# Escherichia coli rfbX (Putative O-antigen transporter)

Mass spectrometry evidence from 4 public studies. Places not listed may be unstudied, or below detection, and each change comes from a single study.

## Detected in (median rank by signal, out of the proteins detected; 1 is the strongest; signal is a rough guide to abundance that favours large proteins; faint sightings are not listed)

cultured cells | no. 1400 of 2400 (3 studies, 1100 to 1700)

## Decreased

5x rnpA49 amplification vs rnpA49 parent, both at 40 C, in Escherichia coli K-12 MG1655 cultures: 1.8× (n=2)
tolC ybjP double deletion vs wild type, exponential phase, in Escherichia coli BW25113 cells grown in Mueller Hinton broth, exponential phase: 1.7× (n=3)
tolC ybjP double deletion vs wild type, stationary phase, in Escherichia coli BW25113 cells grown in Mueller Hinton broth, stationary phase: 1.6× (n=3)